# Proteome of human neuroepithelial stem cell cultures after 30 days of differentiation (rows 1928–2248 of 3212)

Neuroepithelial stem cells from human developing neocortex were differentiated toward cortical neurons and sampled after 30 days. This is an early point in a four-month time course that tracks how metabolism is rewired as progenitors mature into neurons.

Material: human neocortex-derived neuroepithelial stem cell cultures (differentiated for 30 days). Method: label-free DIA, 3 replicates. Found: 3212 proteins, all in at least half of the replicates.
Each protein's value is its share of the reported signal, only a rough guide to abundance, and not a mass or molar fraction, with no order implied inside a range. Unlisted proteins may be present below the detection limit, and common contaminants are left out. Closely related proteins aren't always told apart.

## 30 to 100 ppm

| gene | name |
| --- | --- |
| AARSD1 | Alanyl-tRNA editing protein Aarsd1 |
| AASDHPPT | L-aminoadipate-semialdehyde dehydrogenase-phosphopantetheinyl transferase |
| ACACB | Acetyl-CoA carboxylase 2 |
| ACBD3 | Golgi resident protein GCP60 |
| ADAR | Double-stranded RNA-specific adenosine deaminase |
| ADD1 | Alpha-adducin |
| AGFG1 | Arf-GAP domain and FG repeat-containing protein 1 |
| AGTRAP | Type-1 angiotensin II receptor-associated protein |
| ALG11 | GDP-Man:Man(3)GlcNAc(2)-PP-Dol alpha-1,2-mannosyltransferase |
| AP1S2 | AP-1 complex subunit sigma-2 |
| AP3B2 | AP-3 complex subunit beta-2 |
| AP3M1 | AP-3 complex subunit mu-1 |
| ARPC5L | Actin-related protein 2/3 complex subunit 5-like protein |
| ASF1A | Histone chaperone ASF1A |
| ASPH | Aspartyl/asparaginyl beta-hydroxylase |
| ASPSCR1 | Tether containing UBX domain for GLUT4 |
| ATG3 | Ubiquitin-like-conjugating enzyme ATG3 |
| ATP1B3 | Sodium/potassium-transporting ATPase subunit beta-3 |
| ATP5MK | ATP synthase F(0) complex subunit k, mitochondrial |
| ATRX | Transcriptional regulator ATRX |
| BAIAP2 | BAR/IMD domain-containing adapter protein 2 |
| BCAT2 | Branched-chain-amino-acid aminotransferase, mitochondrial |
| BCKDHA | 2-oxoisovalerate dehydrogenase subunit alpha, mitochondrial |
| BCR | Breakpoint cluster region protein |
| BOLA2 | BolA-like protein 2 |
| C1QBP | Complement component 1 Q subcomponent-binding protein, mitochondrial |
| CAD | Multifunctional protein CAD |
| CARM1 | Histone-arginine methyltransferase CARM1 |
| CBL | E3 ubiquitin-protein ligase CBL |
| CCAR1 | Cell division cycle and apoptosis regulator protein 1 |
| CD2BP2 | CD2 antigen cytoplasmic tail-binding protein 2 |
| CDC37 | Hsp90 co-chaperone Cdc37 |
| CDC42BPB | Serine/threonine-protein kinase MRCK beta |
| CDC73 | Parafibromin |
| CDK6 | Cyclin-dependent kinase 6 |
| CDS2 | Phosphatidate cytidylyltransferase 2 |
| CELF1 | CUGBP Elav-like family member 1 |
| CHD6 | Chromodomain-helicase-DNA-binding protein 6 |
| CHLSN | Protein cholesin |
| CHMP2A | Charged multivesicular body protein 2a |
| CIAPIN1 | Anamorsin |
| CLPX | ATP-dependent clpX-like chaperone, mitochondrial |
| CNPY3 | Protein canopy homolog 3 |
| CNRIP1 | CB1 cannabinoid receptor-interacting protein 1 |
| COL6A2 | Collagen alpha-2(VI) chain |
| COLGALT1 | Procollagen galactosyltransferase 1 |
| COLGALT2 | Procollagen galactosyltransferase 2 |
| COPZ1 | Coatomer subunit zeta-1 |
| CORO2B | Coronin-2B |
| CPSF2 | Cleavage and polyadenylation specificity factor subunit 2 |
| CRIP2 | Cysteine-rich protein 2 |
| CSTF1 | Cleavage stimulation factor subunit 1 |
| CSTF2 | Cleavage stimulation factor subunit 2 |
| CTPS1 | CTP synthase 1 |
| CUL2 | Cullin-2 |
| CUL4A | Cullin-4A |
| CXADR | Coxsackievirus and adenovirus receptor |
| CYP51A1 | Lanosterol 14-alpha demethylase |
| DBI | Acyl-CoA-binding protein |
| DCAKD | Dephospho-CoA kinase domain-containing protein |
| DCTN3 | Dynactin subunit 3 |
| DCTN5 | Dynactin subunit 5 |
| DDX39A | ATP-dependent RNA helicase DDX39A |
| DDX41 | Probable ATP-dependent RNA helicase DDX41 |
| DFFA | DNA fragmentation factor subunit alpha |
| DHRS7B | Dehydrogenase/reductase SDR family member 7B |
| DHX30 | ATP-dependent RNA helicase DHX30 |
| DHX57 | Putative ATP-dependent RNA helicase DHX57 |
| DNAJB2 | DnaJ homolog subfamily B member 2 |
| DNAJC13 | DnaJ homolog subfamily C member 13 |
| DOCK1 | Dedicator of cytokinesis protein 1 |
| DRG2 | Developmentally-regulated GTP-binding protein 2 |
| DTX3 | Probable E3 ubiquitin-protein ligase DTX3 |
| EDF1 | Endothelial differentiation-related factor 1 |
| EHD1 | EH domain-containing protein 1 |
| EIF2A | Eukaryotic translation initiation factor 2A |
| EIF2B1 | Translation initiation factor eIF2B subunit alpha |
| EIF3M | Eukaryotic translation initiation factor 3 subunit M |
| EIF5A2 | Eukaryotic translation initiation factor 5A-2 |
| EIPR1 | EARP and GARP complex-interacting protein 1 |
| ELP1 | Elongator complex protein 1 |
| ELP3 | Elongator complex protein 3 |
| EPS15 | Epidermal growth factor receptor substrate 15 |
| ERAP1 | Endoplasmic reticulum aminopeptidase 1 |
| ERLIN1 | Erlin-1 |
| EXOC4 | Exocyst complex component 4 |
| EXOC5 | Exocyst complex component 5 |
| EXOC7 | Exocyst complex component 7 |
| EXOC8 | Exocyst complex component 8 |
| EXOSC6 | Exosome complex component MTR3 |
| FAM114A1 | Protein NOXP20 |
| FAM114A2 | Protein FAM114A2 |
| FAM3C | Protein FAM3C |
| FBXO47 | F-box only protein 47 |
| FBXW9 | F-box/WD repeat-containing protein 9 |
| FDFT1 | Squalene synthase |
| FIP1L1 | Pre-mRNA 3'-end-processing factor FIP1 |
| FMNL2 | Formin-like protein 2 |
| FTH1 | Ferritin heavy chain |
| FXN | Frataxin, mitochondrial |
| FXR2 | RNA-binding protein FXR2 |
| GALNS | N-acetylgalactosamine-6-sulfatase |
| GBE1 | 1,4-alpha-glucan-branching enzyme |
| GBF1 | Golgi-specific brefeldin A-resistance guanine nucleotide exchange factor 1 |
| GFM2 | Ribosome-releasing factor 2, mitochondrial |
| GGPS1 | Geranylgeranyl pyrophosphate synthase |
| GLDC | Glycine dehydrogenase (decarboxylating), mitochondrial |
| GLYR1 | Cytokine-like nuclear factor N-PAC |
| GMFB | Glia maturation factor beta |
| GNAL | Guanine nucleotide-binding protein G(olf) subunit alpha |
| GNPDA1 | Glucosamine-6-phosphate deaminase 1 |
| GPD1L | Glycerol-3-phosphate dehydrogenase 1-like protein |
| GPR89A | Golgi pH regulator A |
| GPX8 | Probable glutathione peroxidase 8 |
| GSTT1 | Glutathione S-transferase theta-1 |
| GTF3C5 | General transcription factor 3C polypeptide 5 |
| GTPBP4 | GTP-binding protein 4 |
| GYS1 | Glycogen [starch] synthase, muscle |
| HDAC1 | Histone deacetylase 1 |
| HECTD4 | Probable E3 ubiquitin-protein ligase HECTD4 |
| HPRT1 | Hypoxanthine-guanine phosphoribosyltransferase |
| HS1BP3 | HCLS1-binding protein 3 |
| HSPA1L | Heat shock 70 kDa protein 1-like |
| HTRA1 | Serine protease HTRA1 |
| IDE | Insulin-degrading enzyme |
| IFT140 | Intraflagellar transport protein 140 homolog |
| IFT88 | Intraflagellar transport protein 88 homolog |
| IGF2BP1 | Insulin-like growth factor 2 mRNA-binding protein 1 |
| IGF2R | Cation-independent mannose-6-phosphate receptor |
| IKBIP | Inhibitor of nuclear factor kappa-B kinase-interacting protein |
| ILK | Scaffold protein ILK |
| ILKAP | Integrin-linked kinase-associated serine/threonine phosphatase 2C |
| KDM1A | Lysine-specific histone demethylase 1A |
| KDM3B | Lysine-specific demethylase 3B |
| KGD4 | Alpha-ketoglutarate dehydrogenase component 4 |
| KIF1A | Kinesin-like protein KIF1A |
| KIF3A | Kinesin-like protein KIF3A |
| KIF5A | Kinesin heavy chain isoform 5A |
| KPNA2 | Importin subunit alpha-1 |
| LGALS3 | Galectin-3 |
| LPCAT1 | Lysophosphatidylcholine acyltransferase 1 |
| LPCAT2 | Lysophosphatidylcholine acyltransferase 2 |
| LRBA | Lipopolysaccharide-responsive and beige-like anchor protein |
| LRPAP1 | Alpha-2-macroglobulin receptor-associated protein |
| MAGED1 | Melanoma-associated antigen D1 |
| MAP1S | Microtubule-associated protein 1S |
| MAP2K1 | Dual specificity mitogen-activated protein kinase kinase 1 |
| MAP4K4 | Mitogen-activated protein kinase kinase kinase kinase 4 |
| MAPT | Microtubule-associated protein tau |
| MBOAT2 | Membrane-bound glycerophospholipid O-acyltransferase 2 |
| MCM2 | DNA replication licensing factor MCM2 |
| MFSD10 | Major facilitator superfamily domain-containing protein 10 |
| MIEN1 | Migration and invasion enhancer 1 |
| MOB4 | MOB-like protein phocein |
| MRPL15 | Large ribosomal subunit protein uL15m |
| MRPL23 | Large ribosomal subunit protein uL23m |
| MRPS27 | Small ribosomal subunit protein mS27 |
| MRTO4 | mRNA turnover protein 4 homolog |
| MSH2 | DNA mismatch repair protein Msh2 |
| MT-ATP6 | ATP synthase F(0) complex subunit a |
| MTA2 | Metastasis-associated protein MTA2 |
| MTHFD1L | Monofunctional C1-tetrahydrofolate synthase, mitochondrial |
| MTOR | Serine/threonine-protein kinase mTOR |
| MTREX | Exosome RNA helicase MTR4 |
| MTX3 | Metaxin-3 |
| MYCBP2 | E3 ubiquitin-protein ligase MYCBP2 |
| MYDGF | Myeloid-derived growth factor |
| MYH2 | Myosin-2 |
| MYO1C | Unconventional myosin-Ic |
| MYO1E | Unconventional myosin-Ie |
| NAMPT | Nicotinamide phosphoribosyltransferase |
| NAP1L1 | Nucleosome assembly protein 1-like 1 |
| NBAS | NBAS subunit of NRZ tethering complex |
| NCALD | Neurocalcin-delta |
| NCDN | Neurochondrin |
| NCS1 | Neuronal calcium sensor 1 |
| NDUFA7 | NADH dehydrogenase [ubiquinone] 1 alpha subcomplex subunit 7 |
| NDUFB9 | NADH dehydrogenase [ubiquinone] 1 beta subcomplex subunit 9 |
| NDUFS4 | NADH dehydrogenase [ubiquinone] iron-sulfur protein 4, mitochondrial |
| NDUFS5 | NADH dehydrogenase [ubiquinone] iron-sulfur protein 5 |
| NEU1 | Sialidase-1 |
| NOVA2 | RNA-binding protein Nova-2 |
| NRM | Nurim |
| NSUN2 | RNA cytosine C(5)-methyltransferase NSUN2 |
| NUBPL | Iron-sulfur cluster transfer protein NUBPL |
| NUCB2 | Nucleobindin-2 |
| NUDT4 | Diphosphoinositol polyphosphate phosphohydrolase 2 |
| NUP153 | Nuclear pore complex protein Nup153 |
| NUP54 | Nucleoporin p54 |
| OCRL | Inositol polyphosphate 5-phosphatase OCRL |
| OGT | UDP-N-acetylglucosamine--peptide N-acetylglucosaminyltransferase 110 kDa subunit |
| OTUD6B | Deubiquitinase OTUD6B |
| P4HA2 | Prolyl 4-hydroxylase subunit alpha-2 |
| PAAF1 | Proteasomal ATPase-associated factor 1 |
| PARD6B | Partitioning defective 6 homolog beta |
| PARVA | Alpha-parvin |
| PAWR | PRKC apoptosis WT1 regulator protein |
| PCYT2 | Ethanolamine-phosphate cytidylyltransferase |
| PDCD4 | Programmed cell death protein 4 |
| PDLIM4 | PDZ and LIM domain protein 4 |
| PDLIM7 | PDZ and LIM domain protein 7 |
| PDP1 | [Pyruvate dehydrogenase [acetyl-transferring]]-phosphatase 1, mitochondrial |
| PELP1 | Proline-, glutamic acid- and leucine-rich protein 1 |
| PES1 | Pescadillo homolog |
| PFAS | Phosphoribosylformylglycinamidine synthase |
| PHIP | PH-interacting protein |
| PLCG1 | 1-phosphatidylinositol 4,5-bisphosphate phosphodiesterase gamma-1 |
| PLEKHA5 | Pleckstrin homology domain-containing family A member 5 |
| PLGRKT | Plasminogen receptor (KT) |
| PNP | Purine nucleoside phosphorylase |
| PNPLA8 | Calcium-independent phospholipase A2-gamma |
| PNPO | Pyridoxine-5'-phosphate oxidase |
| PPM1B | Protein phosphatase 1B |
| PPP1R7 | Protein phosphatase 1 regulatory subunit 7 |
| PRMT2 | Protein arginine N-methyltransferase 2 |
| PRRC2C | Protein PRRC2C |
| PSME3 | Proteasome activator complex subunit 3 |
| PSMG2 | Proteasome assembly chaperone 2 |
| PTPN23 | Tyrosine-protein phosphatase non-receptor type 23 |
| PYCR3 | Pyrroline-5-carboxylate reductase 3 |
| QTRT1 | Queuine tRNA-ribosyltransferase catalytic subunit 1 |
| RAB3GAP1 | Rab3 GTPase-activating protein catalytic subunit |
| RAB4B | Ras-related protein Rab-4B |
| RAB5A | Ras-related protein Rab-5A |
| RABGGTA | Geranylgeranyl transferase type-2 subunit alpha |
| RANBP2 | E3 SUMO-protein ligase RanBP2 |
| RANBP3 | Ran-binding protein 3 |
| RBBP7 | Histone-binding protein RBBP7 |
| RBM15 | RNA-binding protein 15 |
| RBM17 | Splicing factor 45 |
| RDH13 | Retinol dehydrogenase 13 |
| RELA | Transcription factor p65 |
| RPL37A | Large ribosomal subunit protein eL43 |
| RPTOR | Regulatory-associated protein of mTOR |
| RRBP1 | Ribosome-binding protein 1 |
| RSU1 | Ras suppressor protein 1 |
| RTCA | RNA 3'-terminal phosphate cyclase |
| SACS | Sacsin |
| SAFB2 | Scaffold attachment factor B2 |
| SCYL1 | N-terminal kinase-like protein |
| SDR39U1 | Epimerase family protein SDR39U1 |
| SDSL | Serine dehydratase-like |
| SEC23IP | SEC23-interacting protein |
| SEC24A | Protein transport protein Sec24A |
| SEC62 | Translocation protein SEC62 |
| SEPTIN3 | Neuronal-specific septin-3 |
| SF1 | Splicing factor 1 |
| SH3GLB2 | Endophilin-B2 |
| SHMT1 | Serine hydroxymethyltransferase, cytosolic |
| SIRT2 | NAD-dependent protein deacetylase sirtuin-2 |
| SIRT5 | NAD-dependent protein deacylase sirtuin-5, mitochondrial |
| SLC25A10 | Mitochondrial dicarboxylate carrier |
| SLC4A2 | Anion exchange protein 2 |
| SMC3 | Structural maintenance of chromosomes protein 3 |
| SNTB1 | Beta-1-syntrophin |
| SNX12 | Sorting nexin-12 |
| SON | Protein SON |
| SORBS2 | Sorbin and SH3 domain-containing protein 2 |
| SPATS2L | SPATS2-like protein |
| SPG21 | Maspardin |
| SPNS1 | Protein spinster homolog 1 |
| SRPK2 | SRSF protein kinase 2 |
| SRR | Serine racemase |
| SRSF11 | Serine/arginine-rich splicing factor 11 |
| SRSF5 | Serine/arginine-rich splicing factor 5 |
| STAU2 | Double-stranded RNA-binding protein Staufen homolog 2 |
| STK39 | STE20/SPS1-related proline-alanine-rich protein kinase |
| STT3B | Dolichyl-diphosphooligosaccharide--protein glycosyltransferase subunit STT3B |
| SUPT6H | Transcription elongation factor SPT6 |
| SYNE1 | Nesprin-1 |
| SYNJ1 | Synaptojanin-1 |
| TACC1 | Transforming acidic coiled-coil-containing protein 1 |
| TACO1 | Translational activator of cytochrome c oxidase 1 |
| TARS2 | Threonine--tRNA ligase, mitochondrial |
| TBC1D9B | TBC1 domain family member 9B |
| TBCC | Tubulin-specific chaperone C |
| TBL2 | Transducin beta-like protein 2 |
| TCEA2 | Transcription elongation factor A protein 2 |
| TCOF1 | Treacle protein |
| TEX10 | Testis-expressed protein 10 |
| TEX264 | Testis-expressed protein 264 |
| THOC6 | THO complex subunit 6 |
| THUMPD1 | THUMP domain-containing protein 1 |
| TMCO1 | Calcium load-activated calcium channel |
| TOMM22 | Mitochondrial import receptor subunit TOM22 homolog |
| TOR1AIP1 | Torsin-1A-interacting protein 1 |
| TOR1AIP2 | Torsin-1A-interacting protein 2 |
| TPP2 | Tripeptidyl-peptidase 2 |
| TRAPPC3 | Trafficking protein particle complex subunit 3 |
| TRIM16 | Tripartite motif-containing protein 16 |
| TTLL12 | Tubulin--tyrosine ligase-like protein 12 |
| TUSC3 | Dolichyl-diphosphooligosaccharide--protein glycosyltransferase subunit TUSC3 |
| TWF2 | Twinfilin-2 |
| U2AF1 | Splicing factor U2AF 35 kDa subunit |
| U2AF1L4 | Splicing factor U2AF 26 kDa subunit |
| UBAC2 | Ubiquitin-associated domain-containing protein 2 |
| UBE2D1 | Ubiquitin-conjugating enzyme E2 D1 |
| UBE4A | Ubiquitin conjugation factor E4 A |
| UBL4A | Ubiquitin-like protein 4A |
| UBTF | Nucleolar transcription factor 1 |
| UCHL5 | Ubiquitin carboxyl-terminal hydrolase isozyme L5 |
| UPP1 | Uridine phosphorylase 1 |
| UQCRB | Cytochrome b-c1 complex subunit 7 |
| UQCRFS1P1 | Putative cytochrome b-c1 complex subunit Rieske-like protein 1 |
| USP47 | Ubiquitin carboxyl-terminal hydrolase 47 |
| UTRN | Utrophin |
| VAMP7 | Vesicle-associated membrane protein 7 |
| VBP1 | Prefoldin subunit 3 |
| VPS25 | Vacuolar protein-sorting-associated protein 25 |
| VPS33B | Vacuolar protein sorting-associated protein 33B |
| VPS39 | Vam6/Vps39-like protein |
| WDR44 | WD repeat-containing protein 44 |
| WDR7 | WD repeat-containing protein 7 |
| YLPM1 | YLP motif-containing protein 1 |
| YTHDF2 | YTH domain-containing family protein 2 |
| ZC3HAV1 | Zinc finger CCCH-type antiviral protein 1 |
| ZCCHC3 | Zinc finger CCHC domain-containing protein 3 |
| ZFR | Zinc finger RNA-binding protein |
| ZNF428 | Zinc finger protein 428 |
| ZW10 | Centromere/kinetochore protein zw10 homolog |
| ZYX | Zyxin |